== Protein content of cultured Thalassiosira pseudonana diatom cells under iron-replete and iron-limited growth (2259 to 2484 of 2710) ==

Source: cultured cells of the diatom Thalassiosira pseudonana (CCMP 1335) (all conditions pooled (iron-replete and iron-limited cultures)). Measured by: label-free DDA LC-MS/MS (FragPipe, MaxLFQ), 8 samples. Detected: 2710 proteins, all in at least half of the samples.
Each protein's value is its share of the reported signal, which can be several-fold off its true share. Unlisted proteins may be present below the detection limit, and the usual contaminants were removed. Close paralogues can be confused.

2259. THAPS_23370, Protein kinase domain-containing protein [B5YMC5]  15 ppm
2260. THAPSDRAFT_3176, Uncharacterized protein [B8BX14]  15 ppm
2261. THAPSDRAFT_262671, CRAL-TRIO domain-containing protein [B8C404]  15 ppm
2262. THAPSDRAFT_270391, Fructose-bisphosphatase [B8BY12]  15 ppm
2263. THAPSDRAFT_24379, PX domain-containing protein [B8LBG2]  15 ppm
2264. THAPSDRAFT_5760, Uncharacterized protein [B8C3T9]  15 ppm
2265. THAPSDRAFT_12095, Metallo-beta-lactamase domain-containing protein [B8CGF9]  14 ppm
2266. THAPSDRAFT_20753, Sulfhydryl oxidase [B8BQG4]  14 ppm
2267. THAPS_23557, DUF7495 domain-containing protein [B5YNI7]  14 ppm
2268. CAT2, Carnitine acetyl transferase [B8BTN0]  14 ppm
2269. THAPSDRAFT_14147, Tryptophan synthase beta chain-like PALP domain-containing protein [B8C333]  14 ppm
2270. THAPSDRAFT_268300, DUF493 domain-containing protein [B8BUV8]  14 ppm
2271. THAPSDRAFT_6461, Anamorsin homolog [B8C4D7]  14 ppm
2272. THAPSDRAFT_23770, BTB domain-containing protein [B8C6Z3]  14 ppm
2273. THAPSDRAFT_25104, Uncharacterized protein [B8LCD5]  14 ppm
2274. THAPSDRAFT_5105, Plastid lipid-associated protein/fibrillin conserved domain-containing protein [B8C1Z5]  14 ppm
2275. THAPSDRAFT_9073, Uncharacterized protein [B8CAA4]  14 ppm
2276. THAPSDRAFT_8304, Uncharacterized protein [B8C939]  14 ppm
2277. THAPSDRAFT_268270, Niemann-pick C type protein-like protein [B8BUG7]  14 ppm
2278. THAPSDRAFT_20808, GRIP domain-containing protein [B8BQS9]  14 ppm
2279. THAPSDRAFT_24145, Fungal lipase-like domain-containing protein [B8C988]  14 ppm
2280. THAPSDRAFT_11756, SURF1-like protein [B8CFG6]  14 ppm
2281. THAPSDRAFT_34618, Uncharacterized protein [B8C531]  14 ppm
2282. THAPSDRAFT_5715, Redox-regulatory protein FAM213A [B8C3P5]  14 ppm
2283. THAPSDRAFT_22677, PPIase cyclophilin-type domain-containing protein [B8C2J0]  14 ppm
2284. THAPSDRAFT_22114, SAP domain-containing protein [B8C137]  14 ppm
2285. THAPSDRAFT_261024, Serine carboxypeptidase [B8BRC2]  14 ppm
2286. THAPSDRAFT_5487, NAD-dependent epimerase/dehydratase domain-containing protein [B8C320]  14 ppm
2287. THAPSDRAFT_1807, Uncharacterized protein [B8BS02]  14 ppm
2288. THAPSDRAFT_24562, GRIP domain-containing protein [B8CAR5]  14 ppm
2289. THAPSDRAFT_21869, Exportin-1 C-terminal domain-containing protein [B8BYG7]  14 ppm
2290. THAPSDRAFT_25147, Glutaredoxin domain-containing protein [B8LCM8]  14 ppm
2291. THAPSDRAFT_40554, ABC transporter domain-containing protein [B8C0S4]  14 ppm
2292. THAPSDRAFT_36223, Cyclic nucleotide-binding domain-containing protein [B8C8N2]  14 ppm
2293. THAPSDRAFT_264314, monogalactosyldiacylglycerol synthase [B8CDH2]  14 ppm
2294. THAPSDRAFT_34170, Probable aspartyl aminopeptidase [B8C2U4]  14 ppm
2295. THAPSDRAFT_25072, Uncharacterized protein [B8CDQ6]  14 ppm
2296. psb28, Photosystem II reaction center Psb28 protein [A0T0W9]  14 ppm
2297. THAPSDRAFT_21785, FAD/NAD(P)-binding domain-containing protein [B8BY02]  14 ppm
2298. THAPSDRAFT_36684, Signal recognition particle alpha [B8LBH5]  14 ppm
2299. TPS1, tryptophan--tRNA ligase [B8CGR5]  14 ppm
2300. THAPSDRAFT_40293, Thioredoxin domain-containing protein [B8BZA7]  14 ppm
2301. THAPSDRAFT_4170, Integrase zinc-binding domain-containing protein [B8C146]  13 ppm
2302. CLPC2, Member of the clp superfamily, regulatory gamma subunit [B8BRH2]  13 ppm
2303. THAPSDRAFT_34850, Lon protease homolog, mitochondrial [B8C600]  13 ppm
2304. THAPSDRAFT_28825, chitin synthase [B8C4Q2]  13 ppm
2305. MAP2, Methionine aminopeptidase 2 [B8C9X7]  13 ppm
2306. THAPSDRAFT_261973, Uncharacterized protein [B8BWJ5]  13 ppm
2307. THAPS_23544, HTH La-type RNA-binding domain-containing protein [B5YNG5]  13 ppm
2308. THAPSDRAFT_260942, Endoribonuclease L-PSP/chorismate mutase-like domain-containing protein [B8BQV8]  13 ppm
2309. THAPSDRAFT_7679, Uncharacterized protein [B8C777]  13 ppm
2310. THAPSDRAFT_22852, GAF domain-containing protein [B8C3I0]  13 ppm
2311. THAPSDRAFT_23834, WW domain-containing protein [B8C7D0]  13 ppm
2312. THAPSDRAFT_264177, Prolyl 4-hydroxylase alpha subunit [B8CCG6]  13 ppm
2313. THAPSDRAFT_bd794, Uncharacterized protein [B8LEB5]  13 ppm
2314. THAPSDRAFT_9274, SET domain-containing protein [B8CAV1]  13 ppm
2315. THAPSDRAFT_18796, Adenylate kinase [B8C055]  13 ppm
2316. THAPSDRAFT_34399, 5, 10-methylenetetrahydrofolate dehydrogenase [B8C1N0]  13 ppm
2317. THAPSDRAFT_11182, 3-hyroxyacyl CoA dehydrogenase [B8LDA6]  13 ppm
2318. THAPSDRAFT_7541, DUF1995 domain-containing protein [B8C6T7]  13 ppm
2319. THAPSDRAFT_2380, CBS domain-containing protein [B8BU70]  13 ppm
2320. THAPS_6736, Uncharacterized protein [B5YMB9]  13 ppm
2321. HDC, Histidine decarboxylase [B8C857]  13 ppm
2322. THAPSDRAFT_2555, Inositol 5-phosphatase [B8BUP8]  13 ppm
2323. THAPSDRAFT_4816, WW domain-containing protein [B8C0D5]  13 ppm
2324. THAPSDRAFT_21858, ABC transporter [B8BYF0]  13 ppm
2325. THAPSDRAFT_21092, Uncharacterized protein [B8BT82]  13 ppm
2326. THAPSDRAFT_7516, NADP-dependent oxidoreductase domain-containing protein [B8C6R3]  13 ppm
2327. THAPSDRAFT_262088, Adenylate cyclase [B8C1B9]  13 ppm
2328. THAPSDRAFT_25214, E3 ubiquitin protein ligase [B8CDX5]  13 ppm
2329. THAPSDRAFT_25492, CRAL-TRIO domain-containing protein [B8LDF3]  13 ppm
2330. THAPSDRAFT_12983, cGMP-dependent protein kinase [B8C8N9]  13 ppm
2331. THAPSDRAFT_37071, orotate phosphoribosyltransferase [B8CB34]  13 ppm
2332. THAPSDRAFT_10012, TAP42-like protein [B8CCY6]  13 ppm
2333. THAPSDRAFT_21386, Expressed protein [B8BV19]  13 ppm
2334. THAPS_10767, Uncharacterized protein [B5YLF9]  13 ppm
2335. THAPSDRAFT_22141, BAT2 N-terminal domain-containing protein [B8C194]  13 ppm
2336. THAPSDRAFT_7778, EF-hand domain-containing protein [B8C7H7]  13 ppm
2337. THAPS_263313, Leishmanolysin-like peptidase [B5YNZ1]  13 ppm
2338. THAPSDRAFT_263707, Mitochondrial carrier [B8C9S7]  12 ppm
2339. THAPS_10907, EF-hand domain-containing protein [B5YLV0]  12 ppm
2340. THAPSDRAFT_9756, Large ribosomal subunit protein bL21m [B8CC75]  12 ppm
2341. CDA1, Chitooligosaccharide deacetylase [B8C978]  12 ppm
2342. THAPSDRAFT_23142, Amino acid transporter transmembrane domain-containing protein [B8C604]  12 ppm
2343. THAPSDRAFT_22443, Uncharacterized protein [B8C0E6]  12 ppm
2344. PSB6, Proteasome subunit beta [B8BZW7]  12 ppm
2345. THAPSDRAFT_22124, HSF-type DNA-binding domain-containing protein [B8C159]  12 ppm
2346. THAPSDRAFT_263880, tRNA-binding domain-containing protein [B8CA55]  12 ppm
2347. THAPSDRAFT_263776, Inositol-1-monophosphatase [B8LBT8]  12 ppm
2348. THAPSDRAFT_20688, HMG box domain-containing protein [B8BQ35]  12 ppm
2349. THAPSDRAFT_23815, SMODS and SLOG-associating 2TM effector domain-containing protein [B8C791]  12 ppm
2350. THAPSDRAFT_4308, Kinetochore protein Spc24 [B8C1I2]  12 ppm
2351. THAPSDRAFT_1899, Uncharacterized protein [B8BS88]  12 ppm
2352. THAPS_6889, SnoaL-like domain-containing protein [B5YMS2]  12 ppm
2353. THAPSDRAFT_24888, MAGE domain-containing protein [B8CCL5]  12 ppm
2354. THAPSDRAFT_16777, Serine aminopeptidase S33 domain-containing protein [B8CCR3]  12 ppm
2355. THAPSDRAFT_9867, Nucleotidyl transferase domain-containing protein [B8CCI3]  12 ppm
2356. THAPSDRAFT_2280, Glutaredoxin domain-containing protein [B8BTX2]  12 ppm
2357. THAPSDRAFT_21452, Phosphoglycerate mutase [B8BVC1]  12 ppm
2358. THAPSDRAFT_10519, Uncharacterized protein [B8LCW0]  12 ppm
2359. THAPSDRAFT_7475, VOC domain-containing protein [B8C6M0]  12 ppm
2360. THAPSDRAFT_1137, Uncharacterized protein [B8BQ27]  12 ppm
2361. THAPSDRAFT_1428, Glutaredoxin domain-containing protein [B8BQX4]  12 ppm
2362. THAPSDRAFT_bd861, Expansin-like EG45 domain-containing protein [B8LEH9]  12 ppm
2363. THAPS_6964, SP-RING-type domain-containing protein [B5YMZ4]  12 ppm
2364. THAPSDRAFT_1841, RRM domain-containing protein [B8BS34]  12 ppm
2365. THAPSDRAFT_24372, Transmembrane protein [B8LC65]  12 ppm
2366. THAPSDRAFT_263726, Ftsh-like protein [B8C8S9]  12 ppm
2367. THAPSDRAFT_268678, DnaJ homolog subfamily C member 2 [B8BZ84]  12 ppm
2368. THAPSDRAFT_38006, peptidylprolyl isomerase [B8CE70]  12 ppm
2369. THAPSDRAFT_20567, EF-hand domain-containing protein [B8BSQ0]  12 ppm
2370. THAPS_23565, PDZ domain-containing protein [B5YNK0]  12 ppm
2371. THAPSDRAFT_5878, Uncharacterized protein [B8C4X4]  12 ppm
2372. THAPSDRAFT_25807, Uncharacterized protein [B8CG30]  12 ppm
2373. THAPS_6759, Uncharacterized protein [B5YME2]  12 ppm
2374. THAPSDRAFT_260959, Atp-dependent helicase [B8BR12]  12 ppm
2375. THAPSDRAFT_36525, phosphoribosylanthranilate isomerase [B8C9P1]  12 ppm
2376. THAPSDRAFT_9301, BED-type domain-containing protein [B8CAX8]  12 ppm
2377. THAPSDRAFT_10404, Mechanosensitive ion channel [B8LCJ6]  12 ppm
2378. THAPSDRAFT_38513, Protein kinase domain-containing protein [B8CEP4]  12 ppm
2379. THAPSDRAFT_4293, Uncharacterized protein [B8C1G6]  12 ppm
2380. THAPSDRAFT_35780, Large ribosomal subunit protein uL3c [B8C6P6]  12 ppm
2381. THAPSDRAFT_5643, Transcriptional coactivator p15 (PC4) C-terminal domain-containing protein [B8C3H4]  12 ppm
2382. THAPSDRAFT_268271, Signal recognition particle 54 kDa subunit [B8BUG8]  12 ppm
2383. THAPSDRAFT_6529, Uncharacterized protein [B8C4K7]  12 ppm
2384. THAPSDRAFT_13134, ABC1 atypical kinase-like domain-containing protein [B8BRI5]  12 ppm
2385. THAPSDRAFT_1622, DNA primase [B8BRG9]  11 ppm
2386. RM4, RM4, ribosomal protein 4 [B8BX09]  11 ppm
2387. THAPSDRAFT_21246, RRM domain-containing protein [B8BU62]  11 ppm
2388. THAPSDRAFT_21604, Alpha/beta hydrolase fold-3 domain-containing protein [B8BWV3]  11 ppm
2389. THAPSDRAFT_20686, RanBD1 domain-containing protein [B8BQ29]  11 ppm
2390. THAPSDRAFT_262908, RNA helicase [B8C633]  11 ppm
2391. THAPSDRAFT_42226, glutamate--tRNA ligase [B8CBE9]  11 ppm
2392. THAPSDRAFT_22618, Branchpoint-bridging protein [B8C249]  11 ppm
2393. THAPSDRAFT_bd1841, Glycosyl transferase CAP10 domain-containing protein [B8LEE2]  11 ppm
2394. THAPSDRAFT_23806, Udp-galactose transporter [B8C766]  11 ppm
2395. THAPSDRAFT_2543, Thioredoxin domain-containing protein [B8BUN6]  11 ppm
2396. THAPSDRAFT_20698, Dynamin N-terminal domain-containing protein [B8BQ51]  11 ppm
2397. THAPSDRAFT_3933, t-SNARE coiled-coil homology domain-containing protein [B8BWD3]  11 ppm
2398. THAPSDRAFT_268024, Methyltransferase [B8BQW9]  11 ppm
2399. THAPSDRAFT_23817, COP9 signalosome complex subunit 3 [B8C795]  11 ppm
2400. THAPSDRAFT_937, Methyltransferase FkbM domain-containing protein [B8BSV7]  11 ppm
2401. THAPSDRAFT_5638, Uncharacterized protein [B8C3G9]  11 ppm
2402. THAPS_6980, Sulfotransferase domain-containing protein [B5YN09]  11 ppm
2403. THAPSDRAFT_21843, Golgin-84 [B8BYB7]  11 ppm
2404. THAPS_6639, Uncharacterized protein [B5YP32]  11 ppm
2405. THAPSDRAFT_262874, TATA-binding protein interacting (TIP20) domain-containing protein [B8C5W6]  11 ppm
2406. THAPSDRAFT_3085, EF-hand domain-containing protein [B8BWR9]  11 ppm
2407. THAPS_10985, E2 ubiquitin-conjugating enzyme [B5YM29]  11 ppm
2408. THAPSDRAFT_33480, DUF924 domain-containing protein [B8BZD9]  11 ppm
2409. THAPS_25437, fructose-bisphosphatase [B5YM90]  11 ppm
2410. THAPSDRAFT_20651, Multidrug and toxic compound extrusion protein [B8BPW7]  11 ppm
2411. THAPSDRAFT_5584, Fe2OG dioxygenase domain-containing protein [B8C3B4]  11 ppm
2412. THAPSDRAFT_1743, Smc-like protein [B8BRT7]  11 ppm
2413. THAPSDRAFT_23055, SAP domain-containing protein [B8C5H3]  11 ppm
2414. THAPS_25324, Uncharacterized protein [B5YLH4]  11 ppm
2415. GSHS, Glutathione synthetase [B8C7A9]  11 ppm
2416. THAPSDRAFT_8038, Uncharacterized protein [B8C883]  11 ppm
2417. THAPSDRAFT_20696, Protein kinase domain-containing protein [B8BQ48]  11 ppm
2418. THAPSDRAFT_1857, CS domain-containing protein [B8BS48]  11 ppm
2419. PYR, aspartate carbamoyltransferase [B8C5Q8]  11 ppm
2420. THAPSDRAFT_25302, DUF1995 domain-containing protein [B8CEC6]  11 ppm
2421. THAPSDRAFT_21453, Uncharacterized protein [B8BVC2]  11 ppm
2422. THAPSDRAFT_6123, Uncharacterized protein [B8C5M2]  11 ppm
2423. THAPSDRAFT_5734, PS II complex 12 kDa extrinsic protein [B8C3R4]  11 ppm
2424. THAPSDRAFT_1467, Uncharacterized protein [B8BR13]  11 ppm
2425. THAPSDRAFT_25451, NB-ARC domain-containing protein [B8LCZ1]  10 ppm
2426. THAPSDRAFT_23304, Transmembrane protein [B8C4M7]  10 ppm
2427. THAPSDRAFT_25304, Tetratricopeptide SHNi-TPR domain-containing protein [B8CED1]  10 ppm
2428. THAPSDRAFT_269076, Ubiquitin carboxyl-terminal hydrolase [B8C5R3]  10 ppm
2429. THAPSDRAFT_263399, Cytochrome P450 [B8C6Z4]  10 ppm
2430. THAPSDRAFT_11951, Uncharacterized protein [B8CG14]  10 ppm
2431. THAPSDRAFT_24013, Uncharacterized protein [B8C8C9]  10 ppm
2432. THAPSDRAFT_268773, GST N-terminal domain-containing protein [B8C0F0]  10 ppm
2433. THAPSDRAFT_33330, Dolichol-phosphate mannosyltransferase subunit 1 [B8C1A1]  10 ppm
2434. THAPSDRAFT_23290, Uncharacterized protein [B8C4J8]  10 ppm
2435. THAPS_23491, RING-type domain-containing protein [B5YN66]  10 ppm
2436. THAPSDRAFT_5595, Leucine-rich repeat-containing N-terminal plant-type domain-containing protein [B8C3C6]  10 ppm
2437. THAPSDRAFT_2897, Transcription elongation factor SPT5 [B8BVN2]  10 ppm
2438. THAPS_263122, ABC1 atypical kinase-like domain-containing protein [B5YMM9]  10 ppm
2439. THAPS_6893, Uncharacterized protein [B5YMS5]  10 ppm
2440. THAPSDRAFT_4531, Protein kinase domain-containing protein [B8BZJ3]  10 ppm
2441. APM2, Clathrin adaptor complex subunit [B8BXI4]  10 ppm
2442. THAPSDRAFT_22671, FAD-binding domain-containing protein [B8C2G9]  10 ppm
2443. THAPSDRAFT_264699, Rcc1-repeat-containing protein [B8CET4]  10 ppm
2444. THAPSDRAFT_40597, Carotenoid oxygenase [B8C1R4]  10 ppm
2445. THAPSDRAFT_23811, ABC transporter domain-containing protein [B8C780]  10 ppm
2446. THAPSDRAFT_31150, 30S ribosomal protein S9 [B8BQR2]  10 ppm
2447. THAPS_25440, Uncharacterized protein [B5YM94]  9.9 ppm
2448. THAPSDRAFT_9420, NAD(P)-binding domain-containing protein [B8CBA0]  9.9 ppm
2449. THAPSDRAFT_20619, Uncharacterized protein [B8BT27]  9.9 ppm
2450. THAPSDRAFT_31121, RRM domain-containing protein [B8BRM3]  9.9 ppm
2451. THAPSDRAFT_22359, Nucleoporin Nup54 alpha-helical domain-containing protein [B8BZW1]  9.9 ppm
2452. THAPSDRAFT_10002, Transmembrane protein [B8CCW4]  9.8 ppm
2453. THAPSDRAFT_11659, Uncharacterized protein [B8CF65]  9.8 ppm
2454. THAPS_23561, Uncharacterized protein [B5YNJ2]  9.8 ppm
2455. THAPSDRAFT_5957, SnoaL-like domain-containing protein [B8C556]  9.8 ppm
2456. THAPSDRAFT_22857, PH domain-containing protein [B8C3J4]  9.8 ppm
2457. THAPSDRAFT_35818, Uncharacterized protein [B8C6H4]  9.7 ppm
2458. FAH1, Fatty acid hydroxylase, cytochrome P450 [B8BR94]  9.7 ppm
2459. THAPSDRAFT_9963, RCC1-like domain-containing protein [B8CCS7]  9.7 ppm
2460. THAPSDRAFT_23033, NAD-dependent epimerase/dehydratase domain-containing protein [B8C5D3]  9.6 ppm
2461. THAPSDRAFT_36454, Ribosomal protein [B8C901]  9.6 ppm
2462. THAPSDRAFT_bd524, H-atpase subunit alpha [B8LDX7]  9.5 ppm
2463. THAPSDRAFT_21779, RRM domain-containing protein [B8BXY8]  9.5 ppm
2464. THAPS_10847, Activator of Hsp90 ATPase AHSA1-like N-terminal domain-containing protein [B5YLN9]  9.5 ppm
2465. NTT4, ADP,ATP carrier protein [B8C357]  9.5 ppm
2466. THAPSDRAFT_1711, CRAL-TRIO domain-containing protein [B8BRQ5]  9.5 ppm
2467. THAPSDRAFT_42687, Uncharacterized protein [B8CEA4]  9.5 ppm
2468. THAPSDRAFT_5175, riboflavin kinase [B8C262]  9.5 ppm
2469. THAPSDRAFT_1934, Uncharacterized protein [B8BSC3]  9.4 ppm
2470. THAPSDRAFT_5325, ODAD1 central coiled coil region domain-containing protein [B8C2L4]  9.4 ppm
2471. THAPS_41463, Carboxypeptidase [B5YP01]  9.4 ppm
2472. THAPSDRAFT_5353, Uncharacterized protein [B8C2P3]  9.4 ppm
2473. THAPS_28998, Aldo-keto oxidoreductase [B5YNK7]  9.3 ppm
2474. THAPSDRAFT_2732, Peptidyl-prolyl cis-trans isomerase [B8BV71]  9.3 ppm
2475. THAPSDRAFT_4900, Uncharacterized protein [B8C0M2]  9.2 ppm
2476. THAOC_15956, Structural maintenance of chromosomes protein [K0SQQ6]  9.2 ppm
2477. THAPSDRAFT_268234, Cadherin-like domain-containing protein [B8BU29]  9.2 ppm
2478. OAM1, alpha-1,2-Mannosidase [B8C1C1]  9.2 ppm
2479. THAPSDRAFT_24585, Syntaxin, t-snare coiled-coil domain family [B8CAY9]  9.1 ppm
2480. THAPSDRAFT_39232, PPM-type phosphatase domain-containing protein [B8BRV3]  9 ppm
2481. THAPSDRAFT_25790, MARVEL domain-containing protein [B8CFZ5]  9 ppm
2482. THAPSDRAFT_5806, indole-3-glycerol-phosphate synthase [B8C3Y5]  9 ppm
2483. THAPSDRAFT_33859, proton-translocating NAD(P)(+) transhydrogenase [B8C1J0]  9 ppm
2484. THAPS_6708, Thiamine pyrimidine synthase [B5YPA1]  9 ppm